**Candida albicans RPL17B – Large ribosomal subunit protein uL22 [Q59TE0]**

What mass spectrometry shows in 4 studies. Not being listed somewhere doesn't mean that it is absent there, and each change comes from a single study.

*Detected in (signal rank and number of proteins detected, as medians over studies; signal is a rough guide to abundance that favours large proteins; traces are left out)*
• cultured cells | #73 of 3600 (3 studies, 39 to 130)
• bone marrow-derived macrophages (Mus musculus with Candida albicans) | #590 of 9300 (1 study)

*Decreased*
• Lee medium vs YNB minimal medium, in Candida albicans SC5314 cells: 2x (n=4)